== PA5484 (histidine kinase), Pseudomonas aeruginosa ==

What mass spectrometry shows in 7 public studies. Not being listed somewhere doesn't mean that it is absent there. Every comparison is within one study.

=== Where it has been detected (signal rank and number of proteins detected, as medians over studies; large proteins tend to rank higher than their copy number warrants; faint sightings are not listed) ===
* cultured cells (Pseudomonas aeruginosa with Pseudomonas phage WCHPA-P1) | rank 1100 of 3400 (1 study)
* cultured cells | rank 1900 of 3500 (6 studies, 1300 to 2200)
* cultured cells (Pseudomonas aeruginosa with Pseudomonas phage phiKZ) | rank 2200 of 3300 (1 study)

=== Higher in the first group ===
* Pseudomonas aeruginosa clinical isolate LESB58 grown in cation-adjusted Mueller-Hinton broth | carbenicillin (4 h) vs untreated 4 h control | 13x (n=4)